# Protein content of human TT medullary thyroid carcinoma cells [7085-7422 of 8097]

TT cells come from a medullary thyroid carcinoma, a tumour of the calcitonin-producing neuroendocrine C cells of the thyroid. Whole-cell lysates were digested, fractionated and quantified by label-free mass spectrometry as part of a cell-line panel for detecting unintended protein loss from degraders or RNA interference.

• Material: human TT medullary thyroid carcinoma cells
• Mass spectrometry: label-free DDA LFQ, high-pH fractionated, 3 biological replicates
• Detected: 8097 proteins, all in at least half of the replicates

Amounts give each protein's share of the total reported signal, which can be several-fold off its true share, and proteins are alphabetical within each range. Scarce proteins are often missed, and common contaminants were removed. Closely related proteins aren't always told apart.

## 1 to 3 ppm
symbol	name
AADAT	Kynurenine/alpha-aminoadipate aminotransferase, mitochondrial
ABCD4	Lysosomal cobalamin transporter ABCD4
ABHD13	Protein ABHD13
ABL1	Tyrosine-protein kinase ABL1
ACBD7	Acyl-CoA-binding domain-containing protein 7
ACD	Adrenocortical dysplasia protein homolog
ADAMTSL2	ADAMTS-like protein 2
ADCY6	Adenylate cyclase type 6
ADGRE5	Adhesion G protein-coupled receptor E5
ADPRH	ADP-ribosylhydrolase ARH1
AKAP5	A-kinase anchor protein 5
ALDH3A1	Aldehyde dehydrogenase, dimeric NADP-preferring
ALG14	UDP-N-acetylglucosamine transferase subunit ALG14
ANKIB1	Ankyrin repeat and IBR domain-containing protein 1
ANKRD13D	Ankyrin repeat domain-containing protein 13D
ANKRD40	Ankyrin repeat domain-containing protein 40
AP1AR	AP-1 complex-associated regulatory protein
AP4M1	AP-4 complex subunit mu-1
APBB2	Amyloid beta precursor protein binding family B member 2
ARHGAP18	Rho GTPase-activating protein 18
ARHGAP29	Rho GTPase-activating protein 29
ARHGAP39	Rho GTPase-activating protein 39
ARHGEF10	Rho guanine nucleotide exchange factor 10
ARHGEF35	Rho guanine nucleotide exchange factor 35
ARL14EP	ARL14 effector protein
ARRDC1	Arrestin domain-containing protein 1
ARVCF	Splicing regulator ARVCF
AS3MT	Arsenite methyltransferase
ASB6	Ankyrin repeat and SOCS box protein 6
ASB7	Ankyrin repeat and SOCS box protein 7
ATAD5	ATPase family AAA domain-containing protein 5
ATAT1	Alpha-tubulin N-acetyltransferase 1
ATF7	Cyclic AMP-dependent transcription factor ATF-7
ATG4A	Cysteine protease ATG4A
ATP7B	Copper-transporting ATPase 2
ATR	Serine/threonine-protein kinase ATR
AURKAIP1	Small ribosomal subunit protein mS38
B3GNT8	UDP-GlcNAc:betaGal beta-1,3-N-acetylglucosaminyltransferase 8
B3GNT9	UDP-GlcNAc:betaGal beta-1,3-N-acetylglucosaminyltransferase 9
BACE1	Beta-secretase 1
BAHD1	Bromo adjacent homology domain-containing 1 protein
BCLAF3	BCLAF1 and THRAP3 family member 3
BMPR2	Bone morphogenetic protein receptor type-2
BNIP2	BCL2/adenovirus E1B 19 kDa protein-interacting protein 2
BRK1	Protein BRICK1
BSN	Protein bassoon
C2orf72	Uncharacterized protein C2orf72
C3orf33	Protein C3orf33
C9orf72	Guanine nucleotide exchange factor C9orf72
CA10	Carbonic anhydrase-related protein 10
CA4	Carbonic anhydrase 4
CABLES1	CDK5 and ABL1 enzyme substrate 1
CACUL1	CDK2-associated and cullin domain-containing protein 1
CAMK1	Calcium/calmodulin-dependent protein kinase type 1
CAPN5	Calpain-5
CASP4	Caspase-4
CDC37L1	Hsp90 co-chaperone Cdc37-like 1
CDH13	Cadherin-13
CDK19	Cyclin-dependent kinase 19
CDON	Cell adhesion molecule-related/down-regulated by oncogenes
CDS1	Phosphatidate cytidylyltransferase 1
CENPI	Centromere protein I
CERS5	Ceramide synthase 5
CFAP97	Cilia- and flagella-associated protein 97
CHIC2	Cysteine-rich hydrophobic domain-containing protein 2
CHN1	N-chimaerin
CHRNA5	Neuronal acetylcholine receptor subunit alpha-5
CHTF8	Chromosome transmission fidelity protein 8 homolog
CHURC1	Protein Churchill
CISD3	CDGSH iron-sulfur domain-containing protein 3, mitochondrial
CLCNKA	Chloride channel protein ClC-Ka
CLIP3	CAP-Gly domain-containing linker protein 3
CLOCK	Circadian locomoter output cycles protein kaput
CLSPN	Claspin
CLSTN1	Calsyntenin-1
CNK3/IPCEF1/CNKSR3	CNK3/IPCEF1 fusion protein
CNOT6	CCR4-NOT transcription complex subunit 6
COA4	Cytochrome c oxidase assembly factor 4 homolog, mitochondrial
COA7	Cytochrome c oxidase assembly factor 7
COL5A2	Collagen alpha-2(V) chain
COMMD6	COMM domain-containing protein 6
CORO2B	Coronin-2B
CR2	Complement receptor type 2
CRCP	DNA-directed RNA polymerase III subunit RPC9
CSNK1G1	Casein kinase I isoform gamma-1
CSNK1G2	Casein kinase I isoform gamma-2
CTDSP1	Carboxy-terminal domain RNA polymerase II polypeptide A small phosphatase 1
CTDSPL	CTD small phosphatase-like protein
CYB5D2	Neuferricin
DAPK3	Death-associated protein kinase 3
DENND1A	DENN domain-containing protein 1A
DENND4B	DENN domain-containing protein 4B
DENND5B	DENN domain-containing protein 5B
DHX40	Probable ATP-dependent RNA helicase DHX40
DIS3L	DIS3-like exonuclease 1
DMTN	Dematin
DNAL1	Dynein axonemal light chain 1
DOCK1	Dedicator of cytokinesis protein 1
DOCK10	Dedicator of cytokinesis protein 10
DPF1	Zinc finger protein neuro-d4
DPY19L4	Probable C-mannosyltransferase DPY19L4
DTWD2	tRNA-uridine aminocarboxypropyltransferase 2
EEF1AKMT4-ECE2/ECE2	EEF1AKMT4-ECE2 readthrough transcript protein
EFNA1	Ephrin-A1
EPG5	Ectopic P granules protein 5 homolog
EPHA4	Ephrin type-A receptor 4
ERBB2	Receptor tyrosine-protein kinase erbB-2
ERF	ETS domain-containing transcription factor ERF
ERI1	3'-5' exoribonuclease 1
FAM118B	Protein FAM118B
FAM131A	Protein FAM131A
FAM133A	Protein FAM133A
FAM200C	Protein FAM200C
FASTK	Fas-activated serine/threonine kinase
FAT2	Protocadherin Fat 2
FBXL4	F-box/LRR-repeat protein 4
FBXL8	F-box/LRR-repeat protein 8
FCHSD1	F-BAR and double SH3 domains protein 1
FIZ1	Flt3-interacting zinc finger protein 1
FREM2	FRAS1-related extracellular matrix protein 2
GALNT11	Polypeptide N-acetylgalactosaminyltransferase 11
GAREM1	GRB2-associated and regulator of MAPK protein 1
GDE1	Glycerophosphodiester phosphodiesterase 1
GET1	Guided entry of tail-anchored proteins factor 1
GMEB2	Glucocorticoid modulatory element-binding protein 2
GPATCH2	G patch domain-containing protein 2
GPBP1	Vasculin
GPR158	Metabotropic glycine receptor
GPSM2	G-protein-signaling modulator 2
GPT2	Alanine aminotransferase 2
GRAMD1C	Protein Aster-C
GTF2IRD1	General transcription factor II-I repeat domain-containing protein 1
HAUS3	HAUS augmin-like complex subunit 3
HDAC10	Polyamine deacetylase HDAC10
HDAC5	Histone deacetylase 5
HDAC8	Histone deacetylase 8
HELZ2	3'-5' exoribonuclease HELZ2
HERPUD1	Homocysteine-responsive endoplasmic reticulum-resident ubiquitin-like domain member 1 protein
HERPUD2	Homocysteine-responsive endoplasmic reticulum-resident ubiquitin-like domain member 2 protein
HS6ST1	Heparan-sulfate 6-O-sulfotransferase 1
HSCB	Iron-sulfur cluster co-chaperone protein HscB
HSD17B14	L-fucose dehydrogenase
ICOSLG	ICOS ligand
ING5	Inhibitor of growth protein 5
INPP5B	Type II inositol 1,4,5-trisphosphate 5-phosphatase
IRF2	Interferon regulatory factor 2
ISL1	Insulin gene enhancer protein ISL-1
JADE2	E3 ubiquitin-protein ligase Jade-2
JMY	Junction-mediating and -regulatory protein
KANK2	KN motif and ankyrin repeat domain-containing protein 2
KAT2A	Histone acetyltransferase KAT2A
KCNB2	Potassium voltage-gated channel subfamily B member 2
KCNK3	Potassium channel subfamily K member 3
KCNMA1	Calcium-activated potassium channel subunit alpha-1
KCTD3	BTB/POZ domain-containing protein KCTD3
KDM2B	Lysine-specific demethylase 2B
KHNYN	Protein KHNYN
KIFC3	Kinesin-like protein KIFC3
KLHL22	Kelch-like protein 22
KPNA5	Importin subunit alpha-6
KSR1	Kinase suppressor of Ras 1
LAMA1	Laminin subunit alpha-1
LAPTM4B	Lysosomal-associated transmembrane protein 4B
LCMT2	tRNA wybutosine-synthesizing protein 4
LGI2	Leucine-rich repeat LGI family member 2
LIN7A	Protein lin-7 homolog A
LRCH3	DISP complex protein LRCH3
LRRTM4	Leucine-rich repeat transmembrane neuronal protein 4
LTBR	Tumor necrosis factor receptor superfamily member 3
MACROD2	ADP-ribose glycohydrolase MACROD2
MAD2L2	Mitotic spindle assembly checkpoint protein MAD2B
MAFF	Transcription factor MafF
MAFG	Transcription factor MafG
MAGEL2	MAGE-like protein 2
MAPKAP1	Target of rapamycin complex 2 subunit MAPKAP1
MAT1A	S-adenosylmethionine synthase isoform type-1
MCEE	Methylmalonyl-CoA epimerase, mitochondrial
MED7	Mediator of RNA polymerase II transcription subunit 7
METTL5	rRNA N(6)-adenosine-methyltransferase METTL5
MFSD5	Molybdate-anion transporter
MFSD8	Major facilitator superfamily domain-containing protein 8
MIEF1	Mitochondrial dynamics protein MIEF1
MKX	Homeobox protein Mohawk
MLXIP	MLX-interacting protein
MMADHC	Cobalamin trafficking protein CblD
MND1	Meiotic nuclear division protein 1 homolog
MNT	Max-binding protein MNT
MRGBP	MRG/MORF4L-binding protein
MTFR2	Mitochondrial fission regulator 2
MTHFD2L	Bifunctional methylenetetrahydrofolate dehydrogenase/cyclohydrolase 2, mitochondrial
MTMR7	Phosphatidylinositol-3-phosphate phosphatase MTMR7
NDUFAB1	Acyl carrier protein, mitochondrial
NFKB2	Nuclear factor NF-kappa-B p100 subunit
NFKBIA	NF-kappa-B inhibitor alpha
NFKBIL1	NF-kappa-B inhibitor-like protein 1
NFYA	Nuclear transcription factor Y subunit alpha
NOS1	Nitric oxide synthase 1
NPM2	Nucleoplasmin-2
NPW	Neuropeptide W
NSMAF	Protein FAN
NTAQ1	Protein N-terminal glutamine amidohydrolase
OAS1	2'-5'-oligoadenylate synthase 1
OLFML3	Olfactomedin-like protein 3
OSTM1	Osteopetrosis-associated transmembrane protein 1
OXNAD1	Oxidoreductase NAD-binding domain-containing protein 1
PAIP2	Polyadenylate-binding protein-interacting protein 2
PANK3	Pantothenate kinase 3
PAPOLG	Poly(A) polymerase gamma
PAQR4	Progestin and adipoQ receptor family member 4
PAX5	Paired box protein Pax-5
PBX2	Pre-B-cell leukemia transcription factor 2
PCBP4	Poly(rC)-binding protein 4
PCDH9	Protocadherin-9
PCDHA1	Protocadherin alpha-1
PCDHGA5	Protocadherin gamma-A5
PCGF2	Polycomb group RING finger protein 2
PDLIM2	PDZ and LIM domain protein 2
PET117	Protein PET117 homolog, mitochondrial
PHLDA2	Pleckstrin homology-like domain family A member 2
PIGA	Phosphatidylinositol N-acetylglucosaminyltransferase subunit A
PIGB	GPI alpha-1,2-mannosyltransferase 3
PIM1	Serine/threonine-protein kinase pim-1
PKD2	Polycystin-2
PLEKHB2	Pleckstrin homology domain-containing family B member 2
PMM1	Phosphomannomutase 1
PNMA8B	Paraneoplastic antigen-like protein 8B
POLL	DNA polymerase lambda
PPP1R3F	Protein phosphatase 1 regulatory subunit 3F
PRDM15	PR domain zinc finger protein 15
PRDM2	PR domain zinc finger protein 2
PRKAB2	5'-AMP-activated protein kinase subunit beta-2
PRKD3	Serine/threonine-protein kinase D3
PRMT9	Protein arginine N-methyltransferase 9
PRNP	Major prion protein
PTP4A1	Protein tyrosine phosphatase type IVA 1
PTPRO	Receptor-type tyrosine-protein phosphatase O
PUS3	tRNA pseudouridine(38/39) synthase
PXDNL	Probable oxidoreductase PXDNL
R3HDM2	R3H domain-containing protein 2
RAC3	Ras-related C3 botulinum toxin substrate 3
RCSD1	CapZ-interacting protein
REC8	Meiotic recombination protein REC8 homolog
RHBDD1	Rhomboid-related protein 4
RLF	Zinc finger protein Rlf
RNF115	E3 ubiquitin-protein ligase RNF115
RNF19B	E3 ubiquitin-protein ligase RNF19B
RPAIN	RPA-interacting protein
RPP14	Ribonuclease P protein subunit p14
RSBN1	Lysine-specific demethylase 9
RSL24D1	Probable ribosome biogenesis protein RLP24
SC5D	Lathosterol oxidase
SCNN1A	Epithelial sodium channel subunit alpha
SECISBP2L	Selenocysteine insertion sequence-binding protein 2-like
SENP5	Sentrin-specific protease 5
SHISA6	Protein shisa-6
SIKE1	Suppressor of IKBKE 1
SIM2/SIM1	Single-minded homolog 2
SIPA1L1	Signal-induced proliferation-associated 1-like protein 1
SIX1	Homeobox protein SIX1
SLC16A3	Monocarboxylate transporter 4
SLC35C1	GDP-fucose transporter 1
SLC35G2	Solute carrier family 35 member G2
SLC37A3	Sugar phosphate exchanger 3
SLC43A1	Large neutral amino acids transporter small subunit 3
SLC45A4	Solute carrier family 45 member 4
SLC46A1	Proton-coupled folate transporter
SLC4A11	Solute carrier family 4 member 11
SMCR8	Guanine nucleotide exchange protein SMCR8
SMIM13	Small integral membrane protein 13
SOX13	Transcription factor SOX-13
SPIN2B/SPIN2A	Spindlin-2B
SPIN4	Spindlin-4
SRD5A1	3-oxo-5-alpha-steroid 4-dehydrogenase 1
SRR	Serine racemase
SSBP2	Single-stranded DNA-binding protein 2
SSH2	Protein phosphatase Slingshot homolog 2
STAP2	Signal-transducing adaptor protein 2
STK11	Serine/threonine-protein kinase STK11
STX2	Syntaxin-2
STXBP4	Syntaxin-binding protein 4
SZT2	KICSTOR complex protein SZT2
TBC1D20	TBC1 domain family member 20
TBC1D30	TBC1 domain family member 30
TCEAL8	Transcription elongation factor A protein-like 8
TCN2	Transcobalamin-2
TDRP	Testis development-related protein
TENT2	Poly(A) RNA polymerase GLD2
TFAP2A	Transcription factor AP-2-alpha
TFCP2L1	Transcription factor CP2-like protein 1
TFPT	TCF3 fusion partner
TGS1	Trimethylguanosine synthase
TIGD2	Tigger transposable element-derived protein 2
TLCD1	TLC domain-containing protein 1
TLCD3A	TLC domain-containing protein 3A
TMEM106C	Transmembrane protein 106C
TMEM129	E3 ubiquitin-protein ligase TM129
TMEM169	Transmembrane protein 169
TMEM17	Transmembrane protein 17
TMEM175	Endosomal/lysosomal proton channel TMEM175
TPD52L1	Tumor protein D53
TPGS1	Tubulin polyglutamylase complex subunit 1
TPRN	Taperin
TRAF3	TNF receptor-associated factor 3
TRIM38	E3 ubiquitin-protein ligase TRIM38
TRIM41	E3 ubiquitin-protein ligase TRIM41
TSC1	Hamartin
TSNARE1	t-SNARE domain-containing protein 1
TSPAN33	Tetraspanin-33
TSPYL2	Testis-specific Y-encoded-like protein 2
TTMP	TPA-induced transmembrane protein
TTYH2	Protein tweety homolog 2
TWNK	Twinkle mtDNA helicase
UBAC1	Ubiquitin-associated domain-containing protein 1
UBTD2	Ubiquitin domain-containing protein 2
UBXN2B	UBX domain-containing protein 2B
ULK1	Serine/threonine-protein kinase ULK1
USP12	Ubiquitin carboxyl-terminal hydrolase 12
WDR73	Integrator complex assembly factor WDR73
WDR91	WD repeat-containing protein 91
WDTC1	WD and tetratricopeptide repeats protein 1
WRAP53	Telomerase Cajal body protein 1
XPA	DNA repair protein complementing XP-A cells
YEATS2	YEATS domain-containing protein 2
ZBTB14	Zinc finger and BTB domain-containing protein 14
ZBTB33	Transcriptional regulator Kaiso
ZBTB41	Zinc finger and BTB domain-containing protein 41
ZDHHC2	Palmitoyltransferase ZDHHC2
ZDHHC23	Palmitoyltransferase ZDHHC23
ZDHHC3	Palmitoyltransferase ZDHHC3
ZNF106	Zinc finger protein 106
ZNF407	Zinc finger protein 407
ZNF467	Zinc finger protein 467
ZNF511	Zinc finger protein 511
ZNF652	Zinc finger protein 652
ZNF703	Zinc finger protein 703
ZNF706	Zinc finger protein 706
ZNF740	Zinc finger protein 740
ZNF746	Zinc finger protein 746